# esxO – ESAT-6-like protein EsxO in Mycobacterium tuberculosis

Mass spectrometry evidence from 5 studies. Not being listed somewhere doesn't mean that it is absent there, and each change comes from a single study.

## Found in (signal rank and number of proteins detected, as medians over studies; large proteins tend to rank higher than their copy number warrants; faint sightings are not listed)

- cultured cells: rank 420 of 2300 (4 studies, 68 to 540)

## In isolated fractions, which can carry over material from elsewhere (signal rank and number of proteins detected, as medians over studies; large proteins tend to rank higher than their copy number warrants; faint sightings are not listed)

- cultured cells, culture medium: rank 52 of 760 (2 studies, 2 to 100)

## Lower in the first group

- acid stress pH 4.5 vs pH 6.5, in culture filtrate of Mycobacterium tuberculosis clinical isolate S169 cultures: 8.9x (n=3)